## Caenorhabditis elegans gpc-2 (G protein gamma domain-containing protein) [G5ECT6]

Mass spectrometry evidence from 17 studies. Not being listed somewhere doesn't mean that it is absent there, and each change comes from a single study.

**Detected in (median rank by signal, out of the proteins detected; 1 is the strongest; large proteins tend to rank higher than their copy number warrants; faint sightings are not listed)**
whole animal | #690 of 5200 (2 studies, 380 to 1000)
adult worm | #630 of 2100 (1 study)
whole body | #1100 of 5100 (3 studies, 400 to 1100)
whole organism | #980 of 3500 (5 studies, 250 to 1400)
embryo | #840 of 1900 (1 study)
young adult | #1400 of 4900 (1 study)
L4 larva | #850 of 1700 (1 study)
intestine | #1200 of 2100 (1 study)
dauer larva | #1500 of 3100 (1 study)
larva | #1600 of 3300 (1 study)
gonad | #1500 of 2500 (1 study)

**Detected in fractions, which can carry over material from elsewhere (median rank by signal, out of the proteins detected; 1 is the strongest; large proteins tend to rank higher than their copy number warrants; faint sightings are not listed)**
whole animal, polysomes | #630 of 2900 (1 study)

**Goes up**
added Hsp17 vs no added chaperone [soluble fraction of lysate from non-synchronized hsp-17 deletion Caenorhabditis elegans heated at 37 °C]: 1.6× (n=4)
200 µg/mL silica nanoparticles vs water mock control [whole 4-day-old adult Caenorhabditis elegans EG1285 unc-47p::GFP GABAergic reporter worms]: 1.5× (n=6)

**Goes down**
added Sip1 vs no added chaperone [insoluble fraction of lysate from non-synchronized hsp-17 deletion Caenorhabditis elegans heated at 37 °C]: 1.5× (n=4)

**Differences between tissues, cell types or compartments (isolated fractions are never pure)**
gonad vs intestine, single-worm tissue [Caenorhabditis elegans]: 1.8× lower (n=6)
gonad vs intestine, tissue pooled from five worms [Caenorhabditis elegans]: 3.6× lower (n=4)

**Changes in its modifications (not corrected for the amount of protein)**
K3 ubiquitination (diGly remnant on lysine) (G5ECT6): rpn-6 RNAi vs empty-vector RNAi [whole day-5 adult Caenorhabditis elegans worms]: 1.9× lower (n=3)